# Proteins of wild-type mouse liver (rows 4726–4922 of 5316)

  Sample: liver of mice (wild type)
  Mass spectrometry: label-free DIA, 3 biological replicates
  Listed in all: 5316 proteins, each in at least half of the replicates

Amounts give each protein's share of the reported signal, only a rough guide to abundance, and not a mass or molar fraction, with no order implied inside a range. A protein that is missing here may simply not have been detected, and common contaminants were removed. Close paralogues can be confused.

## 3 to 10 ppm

| symbol | description |
| --- | --- |
| Aatf | Protein AATF |
| Abca3 | Phospholipid-transporting ATPase ABCA3 |
| Abhd2 | Monoacylglycerol lipase ABHD2 |
| Adam23 | Disintegrin and metalloproteinase domain-containing protein 23 |
| Adgre5 | Adhesion G protein-coupled receptor E5 |
| Ag2 | Uncharacterized protein C11orf96 homolog |
| Akap12 | A-kinase anchor protein 12 |
| Alg8 | Dolichyl pyrophosphate Glc1Man9GlcNAc2 alpha-1,3-glucosyltransferase |
| Ambra1 | Activating molecule in BECN1-regulated autophagy protein 1 |
| Angel2 | Protein angel homolog 2 |
| Ankrd49 | Ankyrin repeat domain-containing protein 49 |
| Antkmt | Adenine nucleotide translocase lysine N-methyltransferase |
| Ap4b1 | AP-4 complex subunit beta-1 |
| Ap5b1 | AP-5 complex subunit beta-1 |
| Aplp2 | Amyloid beta precursor like protein 2 |
| Apobr | Apolipoprotein B receptor |
| Arhgef18 | Rho guanine nucleotide exchange factor 18 |
| Atp2a1 | Sarcoplasmic/endoplasmic reticulum calcium ATPase 1 |
| Bccip | BRCA2 and CDKN1A-interacting protein |
| Bltp3b | Bridge-like lipid transfer protein family member 3B |
| Bnip3l | BCL2/adenovirus E1B 19 kDa protein-interacting protein 3-like |
| Borcs6 | BLOC-1-related complex subunit 6 |
| Cacna2d1 | Voltage-dependent calcium channel subunit alpha-2/delta-1 |
| Calcrl | Calcitonin gene-related peptide type 1 receptor |
| Camk1 | Calcium/calmodulin-dependent protein kinase type 1 |
| Capn7 | Calpain-7 |
| Cbl | E3 ubiquitin-protein ligase CBL |
| Cc2d1b | Coiled-coil and C2 domain-containing protein 1B |
| Ccdc91 | Coiled-coil domain-containing protein 91 |
| Ccpg1 | Cell cycle progression protein 1 |
| Cdc42bpg | Serine/threonine-protein kinase MRCK gamma |
| Cdk10 | Cyclin-dependent kinase 10 |
| Cep170 | Centrosomal protein of 170 kDa |
| Chlsn | Cholesin |
| Cib1 | Calcium and integrin-binding protein 1 |
| Clcn7 | H(+)/Cl(-) exchange transporter 7 |
| Cmss1 | Protein CMSS1 |
| Crlf3 | Cytokine receptor-like factor 3 |
| Crym | Ketimine reductase mu-crystallin |
| Cxxc1 | CXXC-type zinc finger protein 1 |
| Ddx51 | ATP-dependent RNA helicase DDX51 |
| Dip2b | Disco-interacting protein 2 homolog B |
| Dis3l | DIS3-like exonuclease 1 |
| Dmac2 | Distal membrane-arm assembly complex protein 2 |
| Dmxl1 | DmX-like protein 1 |
| Dph1 | 2-(3-amino-3-carboxypropyl)histidine synthase subunit 1 |
| Dqx1 | ATP-dependent RNA helicase homolog DQX1 |
| Dus1l | tRNA-dihydrouridine(16/17) synthase [NAD(P)(+)]-like |
| Eed | Polycomb protein EED |
| Efemp1 | EGF-containing fibulin-like extracellular matrix protein 1 |
| Egln1 | Egl nine homolog 1 |
| Ehbp1l1 | EH domain-binding protein 1-like protein 1 |
| Eml3 | Echinoderm microtubule-associated protein-like 3 |
| Emsy | BRCA2-interacting transcriptional repressor EMSY |
| Enpp5 | Ectonucleotide pyrophosphatase/phosphodiesterase family member 5 |
| Epdr1 | Mammalian ependymin-related protein 1 |
| Fam135a | Protein FAM135A |
| Fam50a | Protein FAM50A |
| Fbxo38 | F-box only protein 38 |
| Fbxo4 | F-box only protein 4 |
| Fcf1 | rRNA-processing protein FCF1 homolog |
| Fhl2 | Four and a half LIM domains protein 2 |
| Flnc | Filamin-C |
| Gcc1 | GRIP and coiled-coil domain-containing protein 1 |
| Gfra1 | GDNF family receptor alpha-1 |
| Gimd1 | GTPase IMAP family member GIMD1 |
| Gls | Glutaminase kidney isoform, mitochondrial |
| Gnl2 | Nucleolar GTP-binding protein 2 |
| Gtpbp2 | GTP-binding protein 2 |
| Gtpbp6 | Putative GTP-binding protein 6 |
| Gys1 | Glycogen [starch] synthase, muscle |
| Habp2 | Factor VII-activating protease |
| Heatr5a | HEAT repeat-containing protein 5A |
| Hpf1 | Histone PARylation factor 1 |
| Ino80c | INO80 complex subunit C |
| Inpp5d | Phosphatidylinositol 3,4,5-trisphosphate 5-phosphatase 1 |
| Itga9 | Integrin alpha-9 |
| Itgb5 | Integrin beta-5 |
| Kalrn | Kalirin |
| Kank3 | KN motif and ankyrin repeat domain-containing protein 3 |
| Kif3a | Kinesin-like protein KIF3A |
| Kpna4 | Importin subunit alpha-3 |
| Kri1 | Protein KRI1 homolog |
| Lcn2 | Neutrophil gelatinase-associated lipocalin |
| Lrch3 | DISP complex protein LRCH3 |
| Lyrm2 | LYR motif-containing protein 2 |
| Man1a2 | Mannosyl-oligosaccharide 1,2-alpha-mannosidase IB |
| Map7d1 | MAP7 domain-containing protein 1 |
| Marchf6 | E3 ubiquitin-protein ligase MARCHF6 |
| Mcm3 | DNA replication licensing factor MCM3 |
| Mcm3ap | Germinal-center associated nuclear protein |
| Med1 | Mediator of RNA polymerase II transcription subunit 1 |
| Mfge8 | Lactadherin |
| Mindy2 | Ubiquitin carboxyl-terminal hydrolase MINDY-2 |
| Mon1a | Vacuolar fusion protein MON1 homolog A |
| Mphosph8 | M-phase phosphoprotein 8 |
| Nagpa | N-acetylglucosamine-1-phosphodiester alpha-N-acetylglucosaminidase |
| Naxe | NAD(P)H-hydrate epimerase |
| Nedd1 | Protein NEDD1 |
| Neo1 | Neogenin |
| Nes | Nestin |
| Nop14 | Nucleolar protein 14 |
| Nop53 | Ribosome biogenesis protein NOP53 |
| Nos1ap | Carboxyl-terminal PDZ ligand of neuronal nitric oxide synthase protein |
| Npm3 | Nucleoplasmin-3 |
| Nt5c3b | 7-methylguanosine phosphate-specific 5'-nucleotidase |
| Nudcd3 | NudC domain-containing protein 3 |
| Osbpl2 | Oxysterol-binding protein-related protein 2 |
| Osgepl1 | tRNA N6-adenosine threonylcarbamoyltransferase, mitochondrial |
| P10404 | MLV-related proviral Env polyprotein |
| Parg | Poly(ADP-ribose) glycohydrolase |
| Phospho1 | Phosphoethanolamine/phosphocholine phosphatase |
| Pigo | GPI ethanolamine phosphate transferase 3, catalytic subunit |
| Pigt | GPI-anchor transamidase component PIGT |
| Pih1d1 | PIH1 domain-containing protein 1 |
| Pik3ca | Phosphatidylinositol 4,5-bisphosphate 3-kinase catalytic subunit alpha isoform |
| Pkp4 | Plakophilin-4 |
| Pnpla2 | Patatin-like phospholipase domain-containing protein 2 |
| Pold1 | DNA polymerase delta catalytic subunit |
| Polr2d | DNA-directed RNA polymerase II subunit RPB4 |
| Pomt1 | Protein O-mannosyl-transferase 1 |
| Ppan | Suppressor of SWI4 1 homolog |
| Ppp2r2d | Serine/threonine-protein phosphatase 2A 55 kDa regulatory subunit B delta isoform |
| Pptc7 | Protein phosphatase PTC7 homolog |
| Prkag2 | 5'-AMP-activated protein kinase subunit gamma-2 |
| Prorp | Mitochondrial ribonuclease P catalytic subunit |
| Psd3 | PH and SEC7 domain-containing protein 3 |
| Pstk | L-seryl-tRNA(Sec) kinase |
| Ptpn21 | Tyrosine-protein phosphatase non-receptor type 21 |
| Pum3 | Pumilio homolog 3 |
| Pycr2 | Pyrroline-5-carboxylate reductase 2 |
| Qki | KH domain-containing RNA-binding protein QKI |
| R3hcc1 | R3H and coiled-coil domain-containing protein 1 |
| Ranbp1 | Ran-specific GTPase-activating protein |
| Reps2 | RalBP1-associated Eps domain-containing protein 2 |
| Rfc4 | Replication factor C subunit 4 |
| Rogdi | Protein rogdi homolog |
| Rpap1 | RNA polymerase II-associated protein 1 |
| Rpl7l1 | Large ribosomal subunit protein uL30-like 1 |
| Rsu1 | Ras suppressor protein 1 |
| Sdad1 | Protein SDA1 homolog |
| Sdc1 | Syndecan-1 |
| Sf3b4 | Splicing factor 3B subunit 4 |
| Sh2b1 | SH2B adapter protein 1 |
| Sh3glb2 | Endophilin-B2 |
| Slc15a4 | Solute carrier family 15 member 4 |
| Slc22a3 | Solute carrier family 22 member 3 |
| Slc25a30 | Kidney mitochondrial carrier protein 1 |
| Slc25a35 | Solute carrier family 25 member 35 |
| Slc27a1 | Long-chain fatty acid transport protein 1 |
| Slc40a1 | Ferroportin |
| Slc4a7 | Sodium bicarbonate cotransporter 3 |
| Smarcad1 | SWI/SNF-related matrix-associated actin-dependent regulator of chromatin subfamily A containing DEAD/H box 1 |
| Smg6 | Telomerase-binding protein EST1A |
| Smoc1 | SPARC-related modular calcium-binding protein 1 |
| Smpd4 | Sphingomyelin phosphodiesterase 4 |
| Snrpb2 | U2 small nuclear ribonucleoprotein B'' |
| Snx14 | Sorting nexin-14 |
| Spats2 | Spermatogenesis-associated serine-rich protein 2 |
| Taok1 | Serine/threonine-protein kinase TAO1 |
| Tbc1d2b | TBC1 domain family member 2B |
| Tgfb1i1 | Transforming growth factor beta-1-induced transcript 1 protein |
| Tmem129 | E3 ubiquitin-protein ligase TM129 |
| Tmem201 | Transmembrane protein 201 |
| Tmem245 | Transmembrane protein 245 |
| Tmem70 | Transmembrane protein 70, mitochondrial |
| Tnfaip1 | BTB/POZ domain-containing adapter for CUL3-mediated RhoA degradation protein 2 |
| Top1mt | DNA topoisomerase I, mitochondrial |
| Tpp1 | Tripeptidyl-peptidase 1 |
| Trappc9 | Trafficking protein particle complex subunit 9 |
| Trmt61a | tRNA (adenine(58)-N(1))-methyltransferase catalytic subunit TRMT61A |
| Tsc22d2 | TSC22 domain family protein 2 |
| Tubb1 | Tubulin beta-1 chain |
| Twnk | Twinkle mtDNA helicase |
| Txnrd3 | Thioredoxin reductase 3 |
| Tyw5 | tRNA wybutosine-synthesizing protein 5 |
| Unc93b1 | Protein unc-93 homolog B1 |
| Uqcc1 | Ubiquinol-cytochrome c reductase complex assembly factor 1 |
| Urb1 | Nucleolar pre-ribosomal-associated protein 1 |
| Uri1 | Unconventional prefoldin RPB5 interactor |
| Usp30 | Ubiquitin carboxyl-terminal hydrolase 30 |
| Usp48 | Ubiquitin carboxyl-terminal hydrolase 48 |
| Utp25 | U3 small nucleolar RNA-associated protein 25 homolog |
| Vasn | Vasorin |
| Vps52 | Vacuolar protein sorting-associated protein 52 homolog |
| Vps8 | Vacuolar protein sorting-associated protein 8 homolog |
| Wdr4 | tRNA (guanine-N(7)-)-methyltransferase non-catalytic subunit WDR4 |
| Wdr44 | WD repeat-containing protein 44 |
| Wdr59 | GATOR2 complex protein WDR59 |
| Whr1 | Winged helix repair factor 1 |
| Wwox | WW domain-containing oxidoreductase |
| Xpo6 | Exportin-6 |
| Zcchc17 | Zinc finger CCHC domain-containing protein 17 |
| Zfp36l2 | mRNA decay activator protein ZFP36L2 |
| Zfp91 | E3 ubiquitin-protein ligase ZFP91 |
| Zftraf1 | Zinc finger TRAF-type-containing protein 1 |
| Znf512 | Zinc finger protein 512 |